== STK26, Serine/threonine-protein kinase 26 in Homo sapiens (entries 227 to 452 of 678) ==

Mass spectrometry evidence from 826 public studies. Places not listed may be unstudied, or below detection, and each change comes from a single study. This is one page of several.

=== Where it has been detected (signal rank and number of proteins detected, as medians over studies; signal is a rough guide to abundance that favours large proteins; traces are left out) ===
LS174T cells	#1800 of 4700 (2 studies, 1300 to 2400)
SU-DIPGXIII cells	#1400 of 2600 (1 study)
HepG2 cells	#2200 of 6400 (18 studies, middle half 1400 to 2900)
mature monocyte-derived dendritic cells (Homo sapiens with human herpesvirus 1)	#1700 of 3800 (1 study)
acute myeloid leukemia cells	#1800 of 4300 (1 study)
HPAC cells	#2100 of 6100 (1 study)
skin mast cells	#1500 of 2900 (1 study)
RC-K8 cells	#2400 of 7800 (1 study)
SK-N-BE(2) cells (Homo sapiens with Human alphaherpesvirus 3)	#2000 of 5600 (1 study)
pheochromocytoma cells	#1600 of 3600 (1 study)
SK-OV-3 cells	#1900 of 4800 (3 studies, 1600 to 2400)
SK-N-BE(2) cells	#2100 of 5600 (1 study)
kidney organoids	#1600 of 3500 (1 study)
KYSE-270 cells	#2500 of 8300 (1 study)
endometrium	#1700 of 4000 (1 study)
LNCaP cells	#2200 of 6300 (5 studies, 2000 to 3900)
keratinocytes	#1800 of 4000 (5 studies, 1300 to 2100)
monocyte-derived mature dendritic cells	#1700 of 3900 (1 study)
mesenchymal stem cells	#2400 of 7500 (1 study)
monocytes	#1500 of 3000 (3 studies, 850 to 2000)
143B cells	#1900 of 4500 (1 study)
RD cells (Homo sapiens with Enterovirus A71)	#1400 of 2600 (1 study)
pancreatic duct-like organoids	#2000 of 5200 (2 studies, 1200 to 2800)
Calu-3 cells	#2400 of 7400 (2 studies, 1600 to 3300)
QH cells	#1700 of 3500 (1 study)
sperm	#2000 of 5000 (4 studies, 1200 to 3000)
stem cell-derived cardiomyocyte aggregates	#1800 of 4000 (1 study)
T2 cells	#1900 of 4700 (1 study)
A431 cells	#2200 of 6200 (4 studies, 760 to 4200)
PC-3 cells	#2000 of 5200 (9 studies, middle half 1400 to 2300)
WM-266-4 cells	#1400 of 2500 (1 study)
monocyte-derived mature dendritic cells (Homo sapiens with Human alphaherpesvirus 2)	#1800 of 3900 (1 study)
telencephalic organoids	#2200 of 5900 (1 study)
mature monocyte-derived dendritic cells (Homo sapiens with human herpesvirus 2)	#1800 of 3800 (1 study)
COR-L24 cells	#2600 of 8500 (1 study)
colon goblet cells	#2400 of 6800 (1 study)
Huh7 xenograft tumor (Homo sapiens with Mus musculus)	#1900 of 4400 (1 study)
induced regulatory T cells	#1700 of 3500 (1 study)
hepatocyte-like cells	#1700 of 3300 (1 study)
Ishikawa cells	#2100 of 5400 (2 studies, 1700 to 2500)
HK-2 cells (Homo sapiens with Severe acute respiratory syndrome coronavirus 2)	#1900 of 4300 (1 study)
LPS141 cells	#2400 of 6600 (1 study)
colorectal tumor	#2600 of 8000 (2 studies, 2200 to 3000)
Caco-2 cells	#2300 of 6000 (4 studies, 1400 to 3000)
monocyte-derived mature dendritic cells (Homo sapiens with Human alphaherpesvirus 1)	#1800 of 3900 (1 study)
diffuse intrinsic pontine glioma cells	#1800 of 3800 (1 study)
KM12SM cells	#2400 of 6700 (1 study)
trophectoderm-like cells	#2800 of 8600 (1 study)
activated CD4+ T cells	#1700 of 3400 (1 study)
U-87 MG cells	#2600 of 7900 (2 studies, 1700 to 3600)
pluripotent stem cells	#2200 of 5600 (1 study)
adipose tissue mast cells	#1600 of 3000 (1 study)
sonicate fluid	#1600 of 2700 (1 study)
pancreatic stroma	#2200 of 5300 (1 study)
A549 cells	#2600 of 7300 (15 studies, middle half 1900 to 3300)
cytotrophoblast progenitor cells	#1600 of 2900 (1 study)
brain organoids (Homo sapiens with Oropouche virus)	#2200 of 5200 (1 study)
vertebra	#2300 of 5700 (1 study)
SW1463 cells	#2900 of 8600 (1 study)
Huh1 cells	#2400 of 5900 (2 studies, 1700 to 3000)
tumor	#2400 of 6200 (1 study)
lentoid bodies	#2900 of 8700 (1 study)
22Rv1 cells	#2200 of 5200 (7 studies, 150 to 3300)
HaCaT cells (Homo sapiens with Human alphaherpesvirus 1)	#2400 of 5800 (1 study)
KM12C cells	#2600 of 6800 (1 study)
testis	#1900 of 3900 (2 studies, 880 to 3000)
neural stem cell spheroids	#1600 of 2600 (1 study)
liver metastasis	#2600 of 7000 (1 study)
THP-1 cells (Homo sapiens with Mycobacterium marinum)	#1700 of 3100 (1 study)
2102Ep cells	#1800 of 3200 (1 study)
mature monocyte-derived dendritic cells	#1900 of 3800 (1 study)
MAST109 cells	#3000 of 8700 (1 study)
gastric cancer cell lines	#2700 of 7500 (1 study)
NCI-H2030 cells	#2400 of 5600 (2 studies, 2200 to 2600)
teratoma	#1900 of 3400 (1 study)
microglia	#2700 of 7200 (1 study)
SW1710 cells	#1600 of 2500 (1 study)
AGS cells	#2600 of 6400 (2 studies)
breast	#2400 of 5900 (1 study)
MDA-MB-468 cells	#2200 of 4800 (4 studies, 830 to 3600)
H4 cells	#2300 of 5100 (1 study)
DLD-1 cells	#2200 of 4600 (7 studies, 1300 to 2800)
SNU-C5 cells	#2900 of 8000 (1 study)
gingival crevicular fluid (Homo sapiens with microbial community)	#1600 of 2500 (1 study)
iPSC-derived neurons	#2700 of 6800 (4 studies, 590 to 3800)
MUTZ-3 cells	#2100 of 4200 (1 study)
Caco-2 cells (Homo sapiens with Severe acute respiratory syndrome coronavirus 2)	#2300 of 5100 (4 studies, 1400 to 3100)
BLM cells	#2900 of 7700 (1 study)
SNU-C5 cells (Homo sapiens with Escherichia coli)	#3100 of 9100 (1 study)
HGEK-16 gingival keratinocytes (Homo sapiens with Aggregatibacter actinomycetemcomitans)	#1900 of 3300 (1 study)
DAOY cells	#2500 of 5900 (2 studies, 2100 to 3000)
skin	#2400 of 5400 (1 study)
hTERT RPE-1 cells	#2900 of 7800 (2 studies, 2700 to 3100)
placenta	#1700 of 2500 (1 study)
monocyte-derived macrophages	#2500 of 5700 (6 studies, 1500 to 3700)
THP-1 macrophages	#2300 of 4900 (7 studies, 1700 to 3700)
QBI-293 cells	#2800 of 7000 (1 study)
Huh7 cells (Homo sapiens with Severe acute respiratory syndrome coronavirus 2)	#2600 of 5900 (2 studies, 930 to 4200)
astrocytes	#1600 of 2400 (1 study)
Huh7 cells	#2900 of 7300 (10 studies, middle half 2200 to 3400)
renal proximal tubular epithelial cells	#2900 of 7500 (1 study)
placental villi	#1900 of 3200 (1 study)
renal proximal tubular epithelial cells (Homo sapiens with BK polyomavirus)	#2900 of 7500 (1 study)
imBMEP-A cells	#2000 of 3500 (1 study)
A549 cells (Homo sapiens with Influenza A virus)	#3100 of 8600 (3 studies, 2000 to 5100)
iPSC-derived endothelial cells	#2800 of 6700 (1 study)
prostate cancer cells	#3100 of 8400 (2 studies, 1700 to 4500)
HT-1080 cells	#2400 of 5000 (5 studies, 1500 to 3600)
ovarian clear cell carcinoma cells	#2700 of 6100 (1 study)
brain microvascular endothelial cells	#2400 of 4900 (3 studies, 1300 to 2500)
anus	#1800 of 2600 (1 study)
NCI-H1568 cells	#2900 of 7200 (1 study)
MDA-MB-415 cells	#2200 of 4000 (1 study)
HGEK-16 gingival keratinocytes (Homo sapiens with Aggregatibacter aphrophilus)	#2000 of 3300 (1 study)
pancreatic cancer cell lines	#2100 of 3500 (1 study)
intrahepatic cholangiocarcinoma cell lines	#1800 of 2700 (1 study)
N/TERT keratinocytes	#2400 of 4700 (1 study)
SNU-423 cells	#2900 of 6600 (1 study)
Huh7 cells (Homo sapiens with SARS coronavirus)	#2900 of 6500 (1 study)
NCI-H292 cells	#2800 of 6000 (1 study)
CaOV3 cells	#2600 of 5000 (1 study)
293T cells	#2700 of 5400 (2 studies, 1300 to 4000)
NIH:OVCAR-3 cells	#2500 of 4900 (1 study)
HGEK-16 gingival keratinocytes (Homo sapiens with Aggregatibacter aphrophilus with Aggregatibacter actinomycetemcomitans)	#2100 of 3300 (1 study)
T47D cells	#2500 of 4800 (5 studies, 1900 to 4400)
N/TERT-1 keratinocytes	#3000 of 6900 (1 study)
blastocyst	#2800 of 5800 (1 study)
HGEK-16 gingival keratinocytes	#2000 of 3100 (1 study)
colon cancer cells	#2900 of 6100 (1 study)
BxPC-3 cells	#2100 of 3300 (3 studies, 1300 to 2200)
iPSC-derived midbrain dopaminergic neurons	#3100 of 6800 (2 studies, 2700 to 3500)
hematopoietic stem cells	#2200 of 3500 (1 study)
Huh7 cells (Homo sapiens with MERS coronavirus)	#3100 of 6900 (1 study)
A549-ACE2 cells	#2800 of 5700 (3 studies, 1400 to 3200)
EA.hy926 cells	#3300 of 7900 (2 studies, 3000 to 3600)
THP-1 macrophages (Homo sapiens with Vaccinia virus)	#3200 of 7200 (1 study)
U2OS cells	#3100 of 6700 (12 studies, middle half 2300 to 3500)
RERF-LC-KJ cells	#2100 of 3300 (1 study)
bone marrow plasma cells	#2900 of 5900 (1 study)
kidney endothelial cells	#3400 of 8500 (1 study)
brain endothelial cells	#3500 of 8500 (1 study)
BT-474 cells	#2900 of 6100 (3 studies, 2000 to 3300)
cultured breast cell line	#3100 of 6900 (1 study)
bronchial epithelial cells	#2800 of 5500 (1 study)
intermediate monocytes	#2400 of 4100 (1 study)
Merkel cell carcinoma xenograft tumor (Homo sapiens with Mus musculus)	#3900 of 11000 (1 study)
SW480 and SW620 cells	#2300 of 3700 (1 study)
Burkitt lymphoma tumor	#2700 of 4900 (1 study)
placental villi (Homo sapiens with Zika virus)	#2200 of 3200 (1 study)
SCC13 cells	#2500 of 4400 (1 study)
osteosarcoma cells	#3200 of 7100 (1 study)
parietal cortex	#2300 of 3700 (1 study)
OECM-1 cells	#3100 of 6700 (1 study)
RH36 cells	#2500 of 4300 (1 study)
bronchial epithelial cells (Homo sapiens with Severe acute respiratory syndrome coronavirus 2)	#2800 of 5400 (1 study)
LS180 cells	#4000 of 11000 (1 study)
A549-ACE2 cells (Homo sapiens with Severe acute respiratory syndrome coronavirus 2)	#2900 of 5700 (3 studies, 1400 to 3000)
bronchial epithelial cells (Homo sapiens with Severe acute respiratory syndrome-related coronavirus)	#2900 of 5400 (1 study)
SW1990 cells	#3300 of 7000 (1 study)
SK-MEL-147 cells	#3500 of 8000 (1 study)
SeAx cells	#2300 of 3500 (1 study)
MD55A3 cells	#3500 of 7700 (1 study)
A549 cells (Homo sapiens with Human adenovirus C serotype 5)	#3000 of 5600 (1 study)
WaGa cells (Homo sapiens with Merkel cell polyomavirus)	#2600 of 4200 (1 study)
HBEC3-KT cells	#2700 of 4600 (1 study)
temporal lobe	#2500 of 3800 (1 study)
SK-MEL-2 cells	#3200 of 6600 (1 study)
LX-2 cells	#3400 of 7300 (2 studies, 3100 to 3700)
HCT116 cells	#3300 of 6700 (19 studies, middle half 2500 to 3600)
brain	#2500 of 3800 (1 study)
lung adenocarcinoma cells	#3400 of 7100 (2 studies, 2300 to 4600)
MKL-1 cells (Homo sapiens with Merkel cell polyomavirus)	#2600 of 3900 (1 study)
WM239A cells	#3500 of 7200 (1 study)
patient-derived tumoroids	#3400 of 6600 (1 study)
pluripotent stem cell-derived neurons	#2600 of 4100 (1 study)
melanoma	#3600 of 7300 (1 study)
1BR3-hTERT cells	#3600 of 7400 (1 study)
HCC1937 cells	#2600 of 4100 (1 study)
induced neurons	#3400 of 6500 (2 studies, 2000 to 4800)
Hep3B2.1-7 cells	#3400 of 6600 (1 study)
lung	#3400 of 6700 (4 studies, 1600 to 4500)
KURAMOCHI cells	#3000 of 5100 (1 study)
HFFF2 cells (Homo sapiens with Human betaherpesvirus 5)	#3400 of 6800 (1 study)
GP2d cells	#3300 of 6200 (1 study)
pleura	#3200 of 5500 (1 study)
MDA-MB-231 cells	#3400 of 6200 (11 studies, middle half 2700 to 3700)
transplanted colon organoids	#2900 of 4700 (1 study)
JeKo-1 cells	#3200 of 5500 (1 study)
esophagus	#3000 of 4700 (2 studies, 1900 to 4000)
lung tumor	#3500 of 6600 (3 studies, 2200 to 4300)
Ewing sarcoma xenograft tumors (Homo sapiens with Mus musculus)	#3300 of 5600 (1 study)
HUVEC	#4000 of 8500 (3 studies, 3000 to 4400)
vertebra bone marrow	#3200 of 5400 (1 study)
tonsil	#3100 of 5000 (1 study)
skin organoid epidermis	#3700 of 7100 (1 study)
lung endothelial cells	#4100 of 8500 (1 study)
ovarian tumor	#3800 of 7300 (3 studies, 2500 to 4200)
A549-ACE2 cells (Homo sapiens with Severe acute respiratory syndrome-related coronavirus)	#3400 of 5700 (1 study)
jejunal mucosa	#3600 of 6400 (1 study)
foreskin fibroblasts	#3800 of 7200 (1 study)
cortical organoids	#3300 of 5400 (2 studies, 3100 to 3600)
pancreatic tumor	#4100 of 8200 (2 studies, 3800 to 4400)
TIG-3 cells	#3700 of 6700 (1 study)
cardiac endothelial cells	#4200 of 8400 (1 study)
cervical squamous cell carcinoma cells	#3600 of 6300 (1 study)
low-grade serous ovarian carcinoma cell lines	#3400 of 5500 (1 study)
SU.86.86 cells	#4100 of 7900 (1 study)
HCCLM3 cells	#3500 of 5800 (1 study)
K029A cells	#3600 of 6300 (1 study)
BT-549 cells	#3200 of 4800 (1 study)
293T cells (Homo sapiens with Severe acute respiratory syndrome coronavirus 2)	#4000 of 7600 (1 study)
T24 cells	#4100 of 7700 (2 studies, 2400 to 5800)
A375R cells	#3500 of 5600 (1 study)
A-498 cells	#4000 of 7400 (1 study)
BE(2)-C cells	#4100 of 7400 (1 study)
jejunal enterocytes	#3700 of 6200 (1 study)
placenta barrier model	#4000 of 7000 (1 study)
skull	#3400 of 5100 (1 study)
myotubes	#3300 of 4800 (1 study)
A549-hACE2 cells (Homo sapiens with Severe acute respiratory syndrome coronavirus 2)	#3900 of 6700 (1 study)
liver	#4000 of 7000 (2 studies, 3800 to 4200)
KM12L4a cells	#3600 of 5600 (1 study)
thoracic aorta	#4000 of 6800 (1 study)
giant cell tumor of bone cells	#4100 of 7000 (1 study)
A549-hACE2 cells	#4000 of 6700 (1 study)
HFFF2 cells	#4000 of 6700 (1 study)